Title: ALA-interacting subunit 3 (ALIS3) in Arabidopsis thaliana

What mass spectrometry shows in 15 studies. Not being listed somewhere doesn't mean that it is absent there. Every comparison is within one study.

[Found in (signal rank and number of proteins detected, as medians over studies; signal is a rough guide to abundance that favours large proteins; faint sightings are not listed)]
  seed | no. 2100 of 7800 (1 study)
  shoot | no. 1800 of 4800 (2 studies, 1400 to 2200)
  root | no. 2800 of 7100 (4 studies, 1000 to 4400)
  whole plant | no. 4100 of 10000 (1 study)
  seedling | no. 3000 of 4900 (5 studies, 2500 to 3600)

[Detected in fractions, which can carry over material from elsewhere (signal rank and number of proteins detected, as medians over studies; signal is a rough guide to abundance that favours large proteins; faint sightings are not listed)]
  root, plasma membrane | no. 700 of 4800 (1 study)

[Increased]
  pNHP1 line vs wild type [leaves of 28-day-old Arabidopsis thaliana plants]: 2.2× (n=3)
  pNHP2 line vs wild type [leaves of 28-day-old Arabidopsis thaliana plants]: 2.2× (n=3)

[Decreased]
  carbon starvation vs control with carbon, in atg7 knockout [Arabidopsis thaliana plants]: 12× (n=4)

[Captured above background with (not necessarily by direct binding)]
  CASP1-TurboID vs cytosolic TurboID [streptavidin pull-downs from roots of Arabidopsis thaliana seedlings fed biotin]: quantified only in CASP1-TurboID (n=3)